**SM 36:4;O2**

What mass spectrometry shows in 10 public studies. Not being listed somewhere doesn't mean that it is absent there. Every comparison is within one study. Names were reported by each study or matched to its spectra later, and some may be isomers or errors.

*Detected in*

• liver (Mus musculus) — 2 studies
• skeletal muscle (Danio rerio) — 1 study
• blood plasma (Homo sapiens) — 1 study
• umbilical cord blood plasma (Homo sapiens) — 1 study
• cord blood plasma (Homo sapiens) — 1 study
• A375 cells (Homo sapiens) — 1 study
• MIA PaCa-2 cells (Homo sapiens) — 1 study
• blood (Homo sapiens) — 1 study
• adipocyte spheroids (Homo sapiens) — 1 study
• white adipose tissue (Homo sapiens) — 1 study
• blood plasma (Mus musculus) — 1 study
• liver tumor (Mus musculus) — 1 study
• pancreatic tumor cancer cells (Mus musculus) — 1 study
• blood serum (Rattus norvegicus) — 1 study

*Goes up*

• trans fat high-fat diet vs cis fat high-fat diet, in blood plasma of Ldlr-/- mice fed a high-fat diet: 2.8× (n=10)
• myriocin vs no myriocin, both on trans unsaturated high-fat diet, in liver of Ldlr-/- mice fed a high-fat diet: 2.6× (n=9)
• trans vs cis unsaturated high-fat diet, in liver of Ldlr-/- mice fed a high-fat diet: 4.2× (n=9)

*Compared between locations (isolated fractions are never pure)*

• cord blood vs first trimester maternal plasma, in Homo sapiens: 1.8× lower (n=44)